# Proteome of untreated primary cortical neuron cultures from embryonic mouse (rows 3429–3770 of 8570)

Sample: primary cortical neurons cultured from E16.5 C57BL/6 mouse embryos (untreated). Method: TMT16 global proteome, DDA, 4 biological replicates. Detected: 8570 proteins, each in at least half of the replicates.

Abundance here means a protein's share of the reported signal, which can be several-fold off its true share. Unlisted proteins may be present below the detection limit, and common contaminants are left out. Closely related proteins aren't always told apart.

| rank | gene name | abundance (ppm) |
| --- | --- | --- |
| 3429 | Erlin1 | 74 |
| 3430 | Hagh | 74 |
| 3431 | Thumpd3 | 74 |
| 3432 | Rexo2 | 74 |
| 3433 | Fam193a | 74 |
| 3434 | Ncoa2 | 74 |
| 3435 | Rogdi | 74 |
| 3436 | Lgi1 | 74 |
| 3437 | Hmbs | 74 |
| 3438 | Pcsk2 | 74 |
| 3439 | Ech1 | 74 |
| 3440 | Brd8 | 73 |
| 3441 | Mrps23 | 73 |
| 3442 | Nek1 | 73 |
| 3443 | Mars2 | 73 |
| 3444 | Parn | 73 |
| 3445 | Plcb4 | 73 |
| 3446 | Hdhd2 | 73 |
| 3447 | Traf3 | 73 |
| 3448 | Eepd1 | 73 |
| 3449 | Acss1 | 73 |
| 3450 | Pcyox1 | 73 |
| 3451 | Rbbp5 | 73 |
| 3452 | Ddx54 | 73 |
| 3453 | Mrtfa | 73 |
| 3454 | Gdap1l1 | 73 |
| 3455 | Ptbp1 | 73 |
| 3456 | Sbno1 | 73 |
| 3457 | Mrps25 | 73 |
| 3458 | Tkfc | 73 |
| 3459 | Adss2 | 73 |
| 3460 | Galnt17 | 73 |
| 3461 | Trappc4 | 73 |
| 3462 | Akap11 | 73 |
| 3463 | Vti1a | 73 |
| 3464 | Ppp1r14c | 73 |
| 3465 | Ythdf2 | 73 |
| 3466 | Derl1 | 73 |
| 3467 | Tigar | 73 |
| 3468 | Snx32 | 73 |
| 3469 | Cwc22 | 73 |
| 3470 | Map4k5 | 73 |
| 3471 | Arid2 | 73 |
| 3472 | Otud7a | 73 |
| 3473 | Ndn | 73 |
| 3474 | Glrx5 | 73 |
| 3475 | Eri3 | 73 |
| 3476 | Cfdp1 | 72 |
| 3477 | Prr12 | 72 |
| 3478 | Pepd | 72 |
| 3479 | Custos | 72 |
| 3480 | Fip1l1 | 72 |
| 3481 | Tmtc3 | 72 |
| 3482 | Camk1d | 72 |
| 3483 | Parg | 72 |
| 3484 | Vps13a | 72 |
| 3485 | Eif2b2 | 72 |
| 3486 | Metap1 | 72 |
| 3487 | Lrrc8b | 72 |
| 3488 | Znf536 | 72 |
| 3489 | Osbpl9 | 72 |
| 3490 | Tox4 | 72 |
| 3491 | Itm2b | 72 |
| 3492 | Clstn2 | 72 |
| 3493 | Dennd4b | 72 |
| 3494 | Tgfbrap1 | 72 |
| 3495 | Sbds | 72 |
| 3496 | Zfyve1 | 72 |
| 3497 | Mtmr3 | 72 |
| 3498 | Lnpep | 72 |
| 3499 | Q9CWU4 | 72 |
| 3500 | Dpf2 | 72 |
| 3501 | Use1 | 72 |
| 3502 | Bysl | 72 |
| 3503 | Cygb | 72 |
| 3504 | Gpalpp1 | 71 |
| 3505 | Rhof | 71 |
| 3506 | Rasgrf2 | 71 |
| 3507 | Txndc17 | 71 |
| 3508 | Idi1 | 71 |
| 3509 | Irs2 | 71 |
| 3510 | Map2k4 | 71 |
| 3511 | Dcaf8 | 71 |
| 3512 | Exosc6 | 71 |
| 3513 | Apool | 71 |
| 3514 | Chrm3 | 71 |
| 3515 | Ufc1 | 71 |
| 3516 | Ugcg | 71 |
| 3517 | Gstz1 | 71 |
| 3518 | Srek1 | 71 |
| 3519 | Slc24a2 | 71 |
| 3520 | Arhgap33 | 71 |
| 3521 | Acp1 | 71 |
| 3522 | Gtf2e2 | 71 |
| 3523 | Epb41l4a | 71 |
| 3524 | Dbi | 71 |
| 3525 | Ints4 | 71 |
| 3526 | Hexb | 71 |
| 3527 | Mfge8 | 71 |
| 3528 | Nifk | 71 |
| 3529 | Hmgcr | 71 |
| 3530 | Galk1 | 71 |
| 3531 | Safb2 | 71 |
| 3532 | Naca | 70 |
| 3533 | Adcy9 | 70 |
| 3534 | Cdc37l1 | 70 |
| 3535 | Emc10 | 70 |
| 3536 | Rars2 | 70 |
| 3537 | Erbin | 70 |
| 3538 | Rbfox2 | 70 |
| 3539 | Cdk9 | 70 |
| 3540 | Snx15 | 70 |
| 3541 | Ulk2 | 70 |
| 3542 | Stx5 | 70 |
| 3543 | Cnbp | 70 |
| 3544 | Zscan21 | 70 |
| 3545 | Ubl5 | 70 |
| 3546 | Gpat4 | 70 |
| 3547 | Hs2st1 | 70 |
| 3548 | Mlycd | 70 |
| 3549 | Dgkg | 70 |
| 3550 | Tmem43 | 70 |
| 3551 | Rbm17 | 70 |
| 3552 | Lancl1 | 70 |
| 3553 | Sulf2 | 70 |
| 3554 | Ift74 | 70 |
| 3555 | Hpca | 70 |
| 3556 | Rab31 | 70 |
| 3557 | Zc3h13 | 70 |
| 3558 | Mrpl43 | 70 |
| 3559 | Jmy | 70 |
| 3560 | Srbd1 | 69 |
| 3561 | Gna12 | 69 |
| 3562 | Zfp37 | 69 |
| 3563 | P33monox | 69 |
| 3564 | Edc3 | 69 |
| 3565 | Snph | 69 |
| 3566 | Acadl | 69 |
| 3567 | Dcp1a | 69 |
| 3568 | Gosr1 | 69 |
| 3569 | Poldip2 | 69 |
| 3570 | Kpna3 | 69 |
| 3571 | Pmvk | 69 |
| 3572 | Tnpo3 | 69 |
| 3573 | Dock4 | 69 |
| 3574 | Flrt3 | 69 |
| 3575 | Mtmr9 | 69 |
| 3576 | Arhgef9 | 69 |
| 3577 | Armcx3 | 69 |
| 3578 | Ano10 | 69 |
| 3579 | Gpaa1 | 69 |
| 3580 | Sun2 | 69 |
| 3581 | Smc6 | 69 |
| 3582 | Pcdh11x | 69 |
| 3583 | Bles03 | 69 |
| 3584 | Nudcd2 | 69 |
| 3585 | Gtf2b | 69 |
| 3586 | Hsd17b7 | 68 |
| 3587 | Nptx2 | 68 |
| 3588 | St8sia3 | 68 |
| 3589 | Prss12 | 68 |
| 3590 | Snx19 | 68 |
| 3591 | Q8C3W1 | 68 |
| 3592 | Plgrkt | 68 |
| 3593 | Adcy3 | 68 |
| 3594 | Stox2 | 68 |
| 3595 | Cryl1 | 68 |
| 3596 | Cbx4 | 68 |
| 3597 | Fdx1 | 68 |
| 3598 | Otc | 68 |
| 3599 | Panx1 | 68 |
| 3600 | Wac | 68 |
| 3601 | Plrg1 | 68 |
| 3602 | Ttc9 | 68 |
| 3603 | Gigyf1 | 68 |
| 3604 | Gatb | 68 |
| 3605 | Alkbh8 | 68 |
| 3606 | Gnai1 | 68 |
| 3607 | Ppp1r1a | 68 |
| 3608 | Rimoc1 | 68 |
| 3609 | Eps15 | 68 |
| 3610 | Ak4 | 68 |
| 3611 | Slc4a7 | 68 |
| 3612 | Scn2b | 68 |
| 3613 | Prdm8 | 68 |
| 3614 | Man2a2 | 68 |
| 3615 | Cdk12 | 68 |
| 3616 | Tjp2 | 68 |
| 3617 | Hectd3 | 68 |
| 3618 | Ccz1 | 68 |
| 3619 | Matk | 68 |
| 3620 | Psmb5 | 68 |
| 3621 | Fndc3a | 68 |
| 3622 | Stambp | 68 |
| 3623 | Phip | 68 |
| 3624 | Ccdc9 | 67 |
| 3625 | Gm21992 | 67 |
| 3626 | Nup42 | 67 |
| 3627 | Nsmf | 67 |
| 3628 | Tom1l2 | 67 |
| 3629 | Ccdc43 | 67 |
| 3630 | Emc8 | 67 |
| 3631 | Stk39 | 67 |
| 3632 | Golph3 | 67 |
| 3633 | Rbms3 | 67 |
| 3634 | Agfg1 | 67 |
| 3635 | Dgkq | 67 |
| 3636 | Tbc1d23 | 67 |
| 3637 | Lsm14a | 67 |
| 3638 | Syt3 | 67 |
| 3639 | Ube2l3 | 67 |
| 3640 | Anapc2 | 67 |
| 3641 | Rgs12 | 67 |
| 3642 | Plat | 67 |
| 3643 | Rnh1 | 67 |
| 3644 | Aatf | 67 |
| 3645 | Vma22 | 67 |
| 3646 | Fam120b | 67 |
| 3647 | Cnst | 67 |
| 3648 | Klc4 | 67 |
| 3649 | Rrp7a | 67 |
| 3650 | Dpp9 | 67 |
| 3651 | Olfm2 | 67 |
| 3652 | Sumo3 | 67 |
| 3653 | Cds2 | 67 |
| 3654 | Pi4k2a | 67 |
| 3655 | Bdnf | 67 |
| 3656 | Tbc1d4 | 67 |
| 3657 | Slc30a9 | 67 |
| 3658 | Aktip | 66 |
| 3659 | Tmsb15l | 66 |
| 3660 | Frg1 | 66 |
| 3661 | Kndc1 | 66 |
| 3662 | Faim2 | 66 |
| 3663 | Ptrhd1 | 66 |
| 3664 | Lemd2 | 66 |
| 3665 | Bace1 | 66 |
| 3666 | Rundc3a | 66 |
| 3667 | Ptgr2 | 66 |
| 3668 | Gfer | 66 |
| 3669 | Skic2 | 66 |
| 3670 | Sec24d | 66 |
| 3671 | Gba2 | 66 |
| 3672 | Pdpk1 | 66 |
| 3673 | Mrpl30 | 66 |
| 3674 | Man1a2 | 66 |
| 3675 | Ferry3 | 66 |
| 3676 | Gmpr2 | 66 |
| 3677 | Tada3 | 66 |
| 3678 | B4galnt1 | 66 |
| 3679 | Mib1 | 66 |
| 3680 | Itgb8 | 66 |
| 3681 | Bpgm | 66 |
| 3682 | Hint3 | 66 |
| 3683 | Nkiras2 | 66 |
| 3684 | Sin3b | 66 |
| 3685 | Plppr1 | 66 |
| 3686 | Cdk7 | 66 |
| 3687 | Dohh | 66 |
| 3688 | Plod3 | 65 |
| 3689 | Arih2 | 65 |
| 3690 | Sfswap | 65 |
| 3691 | Seh1l | 65 |
| 3692 | Minar1 | 65 |
| 3693 | Kmt2a | 65 |
| 3694 | Sec11c | 65 |
| 3695 | Pnkd | 65 |
| 3696 | Commd9 | 65 |
| 3697 | Mdp1 | 65 |
| 3698 | Rmdn1 | 65 |
| 3699 | Cdk14 | 65 |
| 3700 | Atf2 | 65 |
| 3701 | Spty2d1 | 65 |
| 3702 | Lingo1 | 65 |
| 3703 | Cpeb4 | 65 |
| 3704 | Rtn4rl2 | 65 |
| 3705 | Npc1 | 65 |
| 3706 | Penk | 65 |
| 3707 | Slu7 | 65 |
| 3708 | Golt1b | 65 |
| 3709 | Arhgap39 | 65 |
| 3710 | Nup62 | 65 |
| 3711 | Tars2 | 65 |
| 3712 | Spry2 | 64 |
| 3713 | Tspan6 | 64 |
| 3714 | Mapk8ip1 | 64 |
| 3715 | Rragb | 64 |
| 3716 | Rpl37 | 64 |
| 3717 | Ufsp2 | 64 |
| 3718 | Myh8/Myh4 | 64 |
| 3719 | Crtc1 | 64 |
| 3720 | Wdr20 | 64 |
| 3721 | Tbcel | 64 |
| 3722 | Nop14 | 64 |
| 3723 | Mcl1 | 64 |
| 3724 | Rap2c | 64 |
| 3725 | Ybx3 | 64 |
| 3726 | Crym | 64 |
| 3727 | Aldh1a1 | 64 |
| 3728 | Pom121 | 64 |
| 3729 | Rbbp4 | 64 |
| 3730 | Terf2 | 64 |
| 3731 | Gpatch11 | 64 |
| 3732 | Cggbp1 | 64 |
| 3733 | Dcaf13 | 64 |
| 3734 | Tubgcp3 | 64 |
| 3735 | Grin3a | 64 |
| 3736 | Jcad | 64 |
| 3737 | Pip4k2a | 64 |
| 3738 | Sqstm1 | 64 |
| 3739 | Bag1 | 64 |
| 3740 | Plekha1 | 64 |
| 3741 | Rps23 | 64 |
| 3742 | Brix1 | 64 |
| 3743 | Hook2 | 64 |
| 3744 | Phf20l1 | 64 |
| 3745 | Gsk3a | 64 |
| 3746 | Mvb12b | 64 |
| 3747 | Surf1 | 64 |
| 3748 | B3gat3 | 63 |
| 3749 | Sgtb | 63 |
| 3750 | Ppat | 63 |
| 3751 | Znf800 | 63 |
| 3752 | Megf9 | 63 |
| 3753 | Iap | 63 |
| 3754 | Ints7 | 63 |
| 3755 | Prr3 | 63 |
| 3756 | Tst | 63 |
| 3757 | Neurl4 | 63 |
| 3758 | Palm3 | 63 |
| 3759 | Rasa2 | 63 |
| 3760 | Mras | 63 |
| 3761 | Ehmt1 | 63 |
| 3762 | Trappc13 | 63 |
| 3763 | Oscp1 | 63 |
| 3764 | Pex6 | 63 |
| 3765 | Cstf2t | 63 |
| 3766 | Pcdhac2 | 63 |
| 3767 | Wdr26 | 63 |
| 3768 | Znf148 | 63 |
| 3769 | Atp6ap2 | 63 |
| 3770 | Lrrn1 | 63 |